**transketolase (LOC123165497), Triticum aestivum**

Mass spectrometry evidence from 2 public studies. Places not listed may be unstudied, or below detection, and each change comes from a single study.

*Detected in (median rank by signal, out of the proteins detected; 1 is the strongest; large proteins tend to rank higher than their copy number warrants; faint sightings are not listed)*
- root: no. 71 of 6100 (1 study)
- leaf: no. 580 of 4100 (1 study)

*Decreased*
- leaves of hydroponically grown wheat seedlings (cultivar Leningradskaya 6) | drought (20% PEG-6000, 8 days) vs control | 1.7× (n=3)